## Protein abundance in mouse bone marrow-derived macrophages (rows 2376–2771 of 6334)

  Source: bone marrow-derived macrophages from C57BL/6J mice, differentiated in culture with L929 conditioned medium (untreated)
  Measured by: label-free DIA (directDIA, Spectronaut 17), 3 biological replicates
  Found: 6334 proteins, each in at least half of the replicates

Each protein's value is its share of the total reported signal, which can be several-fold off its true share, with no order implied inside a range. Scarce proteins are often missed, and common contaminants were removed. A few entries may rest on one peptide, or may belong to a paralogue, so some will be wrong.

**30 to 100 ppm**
Gene,Description
Aaas,Aladin
Abcb7,"Iron-sulfur clusters transporter ABCB7, mitochondrial"
Acot11,Acyl-coenzyme A thioesterase 11
Acox1,Peroxisomal acyl-coenzyme A oxidase 1
Acp6,Lysophosphatidic acid phosphatase type 6
Acsl3,Fatty acid CoA ligase Acsl3
Adcy7,Adenylate cyclase type 7
Aga,N(4)-(beta-N-acetylglucosaminyl)-L-asparaginase
Agfg1,Arf-GAP domain and FG repeat-containing protein 1
Ago1,Protein argonaute-1
Agpat4,1-acyl-sn-glycerol-3-phosphate acyltransferase delta
Akt1,RAC-alpha serine/threonine-protein kinase
Alad,Delta-aminolevulinic acid dehydratase
Ampd3,AMP deaminase 3
Ankrd13a,Ankyrin repeat domain-containing protein 13A
Anln,Anillin
Ano6,Anoctamin-6
Apobec1,C->U-editing enzyme APOBEC-1
Aqr,RNA helicase aquarius
Arhgap18,Rho GTPase-activating protein 18
Arhgef10l,Rho guanine nucleotide exchange factor 10-like protein
Armc10,Armadillo repeat-containing protein 10
Armc8,Armadillo repeat-containing protein 8
Arpin,Arpin
Ascc3,Activating signal cointegrator 1 complex subunit 3
Atad1,Outer mitochondrial transmembrane helix translocase
Atg4a,Cysteine protease ATG4A
Atm,Serine-protein kinase ATM
Aurkb,Aurora kinase B
Babam1,BRISC and BRCA1-A complex member 1
Baiap2,BAR/IMD domain-containing adapter protein 2
Baz1b,Tyrosine-protein kinase BAZ1B
Bcl7b,B-cell CLL/lymphoma 7 protein family member B
Birc6,Dual E2 ubiquitin-conjugating enzyme/E3 ubiquitin-protein ligase BIRC6
Bpnt2,"Golgi-resident adenosine 3',5'-bisphosphate 3'-phosphatase"
Brcc3,Lys-63-specific deubiquitinase BRCC36
Card9,Caspase recruitment domain-containing protein 9
Casp3,Caspase-3
Cbx5,Chromobox protein homolog 5
Ccs,Copper chaperone for superoxide dismutase
Cdc42se1,CDC42 small effector protein 1
Cdc73,Parafibromin
Cdk17,Cyclin-dependent kinase 17
Cep170,Centrosomal protein of 170 kDa
Cerk,Ceramide kinase
Cert1,Ceramide transfer protein
Cherp,Calcium homeostasis endoplasmic reticulum protein
Chmp1a,Charged multivesicular body protein 1a
Chmp2b,Charged multivesicular body protein 2b
Chmp6,Charged multivesicular body protein 6
Chp1,Calcineurin B homologous protein 1
Cisd1,CDGSH iron-sulfur domain-containing protein 1
Clasp2,CLIP-associating protein 2
Clip2,CAP-Gly domain-containing linker protein 2
Cln5,Bis(monoacylglycero)phosphate synthase CLN5
Clpx,"ATP-dependent clpX-like chaperone, mitochondrial"
Cluh,Clustered mitochondria protein homolog
Cnbp,CCHC-type zinc finger nucleic acid binding protein
Cnp,"2',3'-cyclic-nucleotide 3'-phosphodiesterase"
Cnrip1,CB1 cannabinoid receptor-interacting protein 1
Commd5,COMM domain-containing protein 5
Commd6,COMM domain-containing protein 6
Commd8,COMM domain-containing protein 8
Commd9,COMM domain-containing protein 9
Comtd1,Catechol O-methyltransferase domain-containing protein 1
Cops8,COP9 signalosome complex subunit 8
Cpped1,Serine/threonine-protein phosphatase CPPED1
Cpsf1,Cleavage and polyadenylation specificity factor subunit 1
Cpsf2,Cleavage and polyadenylation specificity factor subunit 2
Cpt2,"Carnitine O-palmitoyltransferase 2, mitochondrial"
Crat,Carnitine O-acetyltransferase
Creb1,Cyclic AMP-responsive element-binding protein 1
Creld2,Protein disulfide isomerase Creld2
Crot,Peroxisomal carnitine O-octanoyltransferase
Csnk1a1,Casein kinase I isoform alpha
Csnk1d,Casein kinase I isoform delta
Ctnnbl1,Beta-catenin-like protein 1
Ctr9,RNA polymerase-associated protein CTR9 homolog
Ctsh,Pro-cathepsin H
Cul3,Cullin-3
Cul4b,Cullin-4B
Cyfip2,Cytoplasmic FMR1-interacting protein 2
Cyp20a1,Cytochrome P450 20A1
Czib,CXXC motif containing zinc binding protein
Dctn5,Dynactin subunit 5
Dctn6,Dynactin subunit 6
Ddrgk1,DDRGK domain-containing protein 1
Ddx18,ATP-dependent RNA helicase DDX18
Ddx47,Probable ATP-dependent RNA helicase DDX47
Dgcr8,Microprocessor complex subunit DGCR8
Dguok,"Deoxyguanosine kinase, mitochondrial"
Dis3,Exosome complex exonuclease RRP44
Dkc1,H/ACA ribonucleoprotein complex subunit DKC1
Dlg1,Disks large homolog 1
Dock1,Dedicator of cytokinesis protein 1
Dock7,Dedicator of cytokinesis protein 7
Dpp9,Dipeptidyl peptidase 9
Eef1akmt4-Ece2,EEF1AKMT4-ECE2 readthrough transcript protein
Eif2b5,Translation initiation factor eIF2B subunit epsilon
Eipr1,EARP and GARP complex-interacting protein 1
Elovl5,Very long chain fatty acid elongase 5
Emc3,ER membrane protein complex subunit 3
Emc6,ER membrane protein complex subunit 6
Emg1,Ribosomal RNA small subunit methyltransferase NEP1
Ephx1,Epoxide hydrolase 1
Eps8,Epidermal growth factor receptor kinase substrate 8
Erbin,Erbin
Erlin1,Erlin-1
Ero1b,ERO1-like protein beta
Esyt2,Extended synaptotagmin-2
Exoc1,Exocyst complex component 1
Exoc3,Exocyst complex component 3
Exoc8,Exocyst complex component 8
Fads1,Acyl-CoA (8-3)-desaturase
Faim,Fas apoptotic inhibitory molecule 1
Fam136a,Protein FAM136A
Fam177a1,Protein FAM177A1
Fam50a,Protein FAM50A
Fbxo6,F-box only protein 6
Fcho2,F-BAR domain only protein 2
Fes,Tyrosine-protein kinase Fes/Fps
Fgd2,"FYVE, RhoGEF and PH domain-containing protein 2"
Fkbp15,FK506-binding protein 15
Fnbp1l,Formin-binding protein 1-like
Fndc3a,Fibronectin type-III domain-containing protein 3A
Gar1,H/ACA ribonucleoprotein complex subunit 1
Gas6,Growth arrest-specific protein 6
Gas7,Growth arrest-specific protein 7
Gatad2a,Transcriptional repressor p66 alpha
Gga2,ADP-ribosylation factor-binding protein GGA2
Gipc1,PDZ domain-containing protein GIPC1
Glrx5,"Glutaredoxin-related protein 5, mitochondrial"
Gnl2,Nucleolar GTP-binding protein 2
Golga2,Golgin subfamily A member 2
Golga5,Golgin subfamily A member 5
Golph3,Golgi phosphoprotein 3
Golt1b,Vesicle transport protein GOT1B
Gopc,Golgi-associated PDZ and coiled-coil motif-containing protein
Gorasp2,Golgi reassembly-stacking protein 2
Gosr1,Golgi SNAP receptor complex member 1
Gpaa1,GPI-anchor transamidase component GPAA1
Gtf2f1,General transcription factor IIF subunit 1
H6pd,GDH/6PGL endoplasmic bifunctional protein
Hdgfl2,Hepatoma-derived growth factor-related protein 2
Hectd3,E3 ubiquitin-protein ligase HECTD3
Hint2,Adenosine 5'-monophosphoramidase HINT2
Hpf1,Histone PARylation factor 1
Impdh1,Inosine-5'-monophosphate dehydrogenase 1
Inpp1,Inositol polyphosphate 1-phosphatase
Itgb5,Integrin beta-5
Jak1,Tyrosine-protein kinase JAK1
Keap1,Kelch-like ECH-associated protein 1
Kiaa2013,Uncharacterized protein KIAA2013
Kif15,Kinesin-like protein KIF15
Kif2c,Kinesin-like protein KIF2C
Kifc1,Kinesin-like protein KIFC1
Klc4,Kinesin light chain 4
Lamtor5,Ragulator complex protein LAMTOR5
Larp7,La-related protein 7
Las1l,Ribosomal biogenesis protein LAS1L
Lemd2,LEM domain-containing protein 2
Lgals8,Galectin-8
Lin7c,Protein lin-7 homolog C
Lmf1,Lipase maturation factor 1
Lpcat2,Lysophosphatidylcholine acyltransferase 2
Lzic,Protein LZIC
Mad1l1,Mitotic spindle assembly checkpoint protein MAD1
Magt1,Dolichyl-diphosphooligosaccharide--protein glycosyltransferase subunit MAGT1
Map2k3,Dual specificity mitogen-activated protein kinase kinase 3
Mbnl1,Muscleblind-like protein 1
Mdp1,Magnesium-dependent phosphatase 1
Me2,"NAD-dependent malic enzyme, mitochondrial"
Med20,Mediator of RNA polymerase II transcription subunit 20
Mfsd12,Major facilitator superfamily domain-containing protein 12
Mgat2,"Alpha-1,6-mannosyl-glycoprotein 2-beta-N-acetylglucosaminyltransferase"
Mien1,Migration and invasion enhancer 1
Mindy1,Ubiquitin carboxyl-terminal hydrolase MINDY-1
Mindy3,Ubiquitin carboxyl-terminal hydrolase MINDY-3
Mon2,Protein MON2 homolog
Mrfap1,MORF4 family-associated protein 1
Mrpl37,Large ribosomal subunit protein mL37
Mrpl58,Large ribosomal subunit protein mL62
Mrps23,Small ribosomal subunit protein mS23
Mrps9,Small ribosomal subunit protein uS9m
Mtcl2,Microtubule cross-linking factor 2
Mtm1,Myotubularin
Mtor,Serine/threonine-protein kinase mTOR
Naa20,N-alpha-acetyltransferase 20
Nat10,RNA cytidine acetyltransferase
Ncbp1,Nuclear cap-binding protein subunit 1
Nck1,SH2/SH3 adapter protein Nck1
Ndrg3,Protein NDRG3
Ndufa1,NADH dehydrogenase [ubiquinone] 1 alpha subcomplex subunit 1
Ndufa11,NADH dehydrogenase [ubiquinone] 1 alpha subcomplex subunit 11
Ndufa5,NADH dehydrogenase [ubiquinone] 1 alpha subcomplex subunit 5
Ndufb4,NADH dehydrogenase [ubiquinone] 1 beta subcomplex subunit 4
Ndufs5,NADH dehydrogenase [ubiquinone] iron-sulfur protein 5
Neu1,Sialidase-1
Nfatc2,"Nuclear factor of activated T-cells, cytoplasmic 2"
Nhlrc2,NHL repeat-containing protein 2
Nip7,60S ribosome subunit biogenesis protein NIP7 homolog
Nipsnap2,Protein NipSnap homolog 2
Nisch,Nischarin
Nit2,Omega-amidase NIT2
Nt5c3a,Cytosolic 5'-nucleotidase 3A
Nubp1,Cytosolic Fe-S cluster assembly factor NUBP1
Nubp2,Cytosolic Fe-S cluster assembly factor NUBP2
Nudt2,Bis(5'-nucleosyl)-tetraphosphatase [asymmetrical]
Nudt3,Diphosphoinositol polyphosphate phosphohydrolase 1
Nup107,Nuclear pore complex protein Nup107
Nup133,Nuclear pore complex protein Nup133
Nusap1,Nucleolar and spindle-associated protein 1
Oga,Protein O-GlcNAcase
Ogfr,Opioid growth factor receptor
Ormdl2,ORM1-like protein 2
Otulinl,Inactive ubiquitin thioesterase OTULINL
P2rx7,P2X purinoceptor 7
Pak1,Serine/threonine-protein kinase PAK 1
Pak1ip1,p21-activated protein kinase-interacting protein 1
Parp3,Protein mono-ADP-ribosyltransferase PARP3
Pccb,"Propionyl-CoA carboxylase beta chain, mitochondrial"
Pclaf,PCNA-associated factor
Pcyt2,Ethanolamine-phosphate cytidylyltransferase
Pdcl,Phosducin-like protein
Pde12,"2',5'-phosphodiesterase 12"
Pdlim2,PDZ and LIM domain protein 2
Pef1,Peflin
Pelp1,"Proline-, glutamic acid- and leucine-rich protein 1"
Pex19,Peroxisomal biogenesis factor 19
Pfkm,"ATP-dependent 6-phosphofructokinase, muscle type"
Pgk2,Phosphoglycerate kinase 2
Pgm2l1,"Glucose 1,6-bisphosphate synthase"
Pigs,GPI-anchor transamidase component PIGS
Pik3cg,"Phosphatidylinositol 4,5-bisphosphate 3-kinase catalytic subunit gamma isoform"
Plekho1,Pleckstrin homology domain-containing family O member 1
Plgrkt,Plasminogen receptor (KT)
Pnkp,Bifunctional polynucleotide phosphatase/kinase
Pnpt1,"Polyribonucleotide nucleotidyltransferase 1, mitochondrial"
Pola1,DNA polymerase alpha catalytic subunit
Pola2,DNA polymerase alpha subunit B
Pold3,DNA polymerase delta subunit 3
Poldip2,Polymerase delta-interacting protein 2
Pole,DNA polymerase epsilon catalytic subunit A
Ppfibp1,Liprin-beta-1
Ppm1h,Protein phosphatase 1H
Ppp1r14b,Protein phosphatase 1 regulatory subunit 14B
Ppp6c,Serine/threonine-protein phosphatase 6 catalytic subunit
Ppp6r1,Serine/threonine-protein phosphatase 6 regulatory subunit 1
Ppp6r3,Serine/threonine-protein phosphatase 6 regulatory subunit 3
Praf2,PRA1 family protein 2
Prcp,Lysosomal Pro-X carboxypeptidase
Prim1,DNA primase small subunit
Prim2,DNA primase large subunit
Prkag1,5'-AMP-activated protein kinase subunit gamma-1
Prkar2a,cAMP-dependent protein kinase type II-alpha regulatory subunit
Prkar2b,cAMP-dependent protein kinase type II-beta regulatory subunit
Prpf3,U4/U6 small nuclear ribonucleoprotein Prp3
Prpf4,U4/U6 small nuclear ribonucleoprotein Prp4
Prpf6,Pre-mRNA-processing factor 6
Prxl2b,Prostamide/prostaglandin F synthase
Psd4,PH and SEC7 domain-containing protein 4
Psip1,PC4 and SFRS1-interacting protein
Psme4,Proteasome activator complex subunit 4
Pspc1,Paraspeckle component 1
Psph,Phosphoserine phosphatase
Ptpn11,Tyrosine-protein phosphatase non-receptor type 11
Pum1,Pumilio homolog 1
Pum3,Pumilio homolog 3
Pus7,Pseudouridylate synthase 7 homolog
Pxk,PX domain-containing protein kinase-like protein
Pym1,Partner of Y14 and mago
Q3UE31,Uncharacterized protein KIAA0930 homolog
Q91V76,Ester hydrolase C11orf54 homolog
Rab3gap2,Rab3 GTPase-activating protein non-catalytic subunit
Rad23a,UV excision repair protein RAD23 homolog A
Rad50,DNA repair protein RAD50
Rae1,mRNA export factor
Ranbp10,Ran-binding protein 10
Ranbp2,E3 SUMO-protein ligase RanBP2
Rap2c,Ras-related protein Rap-2c
Rarres2,Retinoic acid receptor responder protein 2
Rasa3,Ras GTPase-activating protein 3
Rasa4,Ras GTPase-activating protein 4
Rbm12,RNA-binding protein 12
Rbm15,RNA-binding protein 15
Rbm22,Pre-mRNA-splicing factor RBM22
Rbm47,RNA-binding protein 47
Rftn1,Raftlin
Riok3,Serine/threonine-protein kinase RIO3
Rp2,Protein XRP2
Rpl22l1,Ribosomal protein eL22-like 1
Rpl7l1,Large ribosomal subunit protein uL30-like 1
Rprd1b,Regulation of nuclear pre-mRNA domain-containing protein 1B
Rps6ka1,Ribosomal protein S6 kinase alpha-1
Safb2,Scaffold attachment factor B2
Samd9l,Sterile alpha motif domain-containing protein 9-like
Sap18,Histone deacetylase complex subunit SAP18
Sart1,U4/U6.U5 tri-snRNP-associated protein 1
Scarb1,Scavenger receptor class B member 1
Sdf4,45 kDa calcium-binding protein
Sec11c,Signal peptidase complex catalytic subunit SEC11C
Sepsecs,O-phosphoseryl-tRNA(Sec) selenium transferase
Serpinb1a,Leukocyte elastase inhibitor A
Serpinb8,Serpin B8
Sf3a2,Splicing factor 3A subunit 2
Sf3b6,Splicing factor 3B subunit 6
Shc1,SHC-transforming protein 1
Shmt1,"Serine hydroxymethyltransferase, cytosolic"
Siae,Sialate O-acetylesterase
Skic8,Superkiller complex protein 8
Slain2,SLAIN motif-containing protein 2
Slc25a17,Peroxisomal membrane protein PMP34
Slc30a7,Zinc transporter 7
Slfn9,Schlafen family member 9
Smad2,Mothers against decapentaplegic homolog 2
Smap,Small acidic protein
Smarca4,SWI/SNF-related matrix-associated actin-dependent regulator of chromatin subfamily A member 4
Smarcd2,SWI/SNF-related matrix-associated actin-dependent regulator of chromatin subfamily D member 2
Smarce1,SWI/SNF-related matrix-associated actin-dependent regulator of chromatin subfamily E member 1
Smg1,Serine/threonine-protein kinase SMG1
Smpdl3b,Acid sphingomyelinase-like phosphodiesterase 3b
Snrnp200,U5 small nuclear ribonucleoprotein 200 kDa helicase
Snx30,Sorting nexin-30
Spag7,Sperm-associated antigen 7
Spast,Spastin
Spi1,Transcription factor PU.1
Spns1,Protein spinster homolog 1
Srpk1,SRSF protein kinase 1
Srpra,Signal recognition particle receptor subunit alpha
Stard3nl,STARD3 N-terminal-like protein
Stim1,Stromal interaction molecule 1
Stk38,Serine/threonine-protein kinase 38
Stoml2,"Stomatin-like protein 2, mitochondrial"
Strn3,Striatin-3
Stxbp5,Syntaxin-binding protein 5
Sumf1,Formylglycine-generating enzyme
Sumf2,Inactive C-alpha-formylglycine-generating enzyme 2
Supt5h,Transcription elongation factor SPT5
Syvn1,E3 ubiquitin-protein ligase synoviolin
Tbc1d13,TBC1 domain family member 13
Tecpr1,Tectonin beta-propeller repeat-containing protein 1
Tes,Testin
Tex264,Testis-expressed protein 264 homolog
Thoc2,THO complex subunit 2
Thoc5,THO complex subunit 5 homolog
Thoc6,THO complex subunit 6 homolog
Thumpd3,tRNA (guanine(6)-N(2))-methyltransferase THUMP3
Tlr13,Toll-like receptor 13
Tlr2,Toll-like receptor 2
Tm9sf1,Transmembrane 9 superfamily member 1
Tmem160,Transmembrane protein 160
Tmem19,Transmembrane protein 19
Tnfaip8,Tumor necrosis factor alpha-induced protein 8
Tor3a,Torsin-3A
Tpx2,Targeting protein for Xklp2
Trafd1,TRAF-type zinc finger domain-containing protein 1
Trappc13,Trafficking protein particle complex subunit 13
Trappc2l,Trafficking protein particle complex subunit 2-like protein
Trappc4,Trafficking protein particle complex subunit 4
Trappc6b,Trafficking protein particle complex subunit 6B
Tsfm,"Elongation factor Ts, mitochondrial"
Ttc1,Tetratricopeptide repeat protein 1
Ttc27,Tetratricopeptide repeat protein 27
Tuba8,Tubulin alpha-8 chain
Txn2,"Thioredoxin, mitochondrial"
Txnip,Thioredoxin-interacting protein
Uba5,Ubiquitin-like modifier-activating enzyme 5
Ube2e1,Ubiquitin-conjugating enzyme E2 E1
Ube2j1,Ubiquitin-conjugating enzyme E2 J1
Ube4b,Ubiquitin conjugation factor E4 B
Ubr1,E3 ubiquitin-protein ligase UBR1
Ubr4,E3 ubiquitin-protein ligase UBR4
Ufsp2,Ufm1-specific protease 2
Umps,Uridine 5'-monophosphate synthase
Uqcr11,Cytochrome b-c1 complex subunit 10
Urb1,Nucleolar pre-ribosomal-associated protein 1
Usp47,Ubiquitin carboxyl-terminal hydrolase 47
Vcpip1,Deubiquitinating protein VCPIP1
Vipas39,Spermatogenesis-defective protein 39 homolog
Vkorc1l1,Vitamin K epoxide reductase complex subunit 1-like protein 1
Vps41,Vacuolar protein sorting-associated protein 41 homolog
Vps4a,Vacuolar protein sorting-associated protein 4A
Vps53,Vacuolar protein sorting-associated protein 53 homolog
Vrk1,Serine/threonine-protein kinase VRK1
Wbp11,WW domain-binding protein 11
Wdr12,Ribosome biogenesis protein WDR12
Wdr5,WD repeat-containing protein 5
Xpo5,Exportin-5
Xpo7,Exportin-7
Xpot,Exportin-T
Yif1b,Protein YIF1B
Yipf4,Protein YIPF4
Yme1l1,ATP-dependent zinc metalloprotease YME1L1
Ythdf2,YTH domain-containing family protein 2
Ythdf3,YTH domain-containing family protein 3
Znf706,Zinc finger protein 706